== CCHC-type zinc finger nucleic acid binding protein (CNBP), Equus caballus [F6YF95] ==

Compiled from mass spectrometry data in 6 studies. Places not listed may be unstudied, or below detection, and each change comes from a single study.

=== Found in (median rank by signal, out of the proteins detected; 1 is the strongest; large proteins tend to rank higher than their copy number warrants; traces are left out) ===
superficial digital flexor tendon  no. 1300 of 4600 (1 study)
left atrium  no. 1200 of 3100 (3 studies, 760 to 2300)
common digital extensor tendon  no. 1500 of 3800 (1 study)
myofibroblasts  no. 1600 of 3200 (1 study)
left ventricle  no. 2000 of 3600 (2 studies, 1100 to 2900)
right ventricle  no. 2400 of 4600 (1 study)
right atrium  no. 2200 of 3900 (2 studies, 1300 to 3200)
deep digital flexor tendon  no. 2300 of 3900 (1 study)
articular cartilage  no. 2000 of 3000 (1 study)

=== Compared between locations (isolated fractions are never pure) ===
Equus caballus | deep digital flexor tendon vs common digital extensor tendon | 1.8-fold lower (n=19)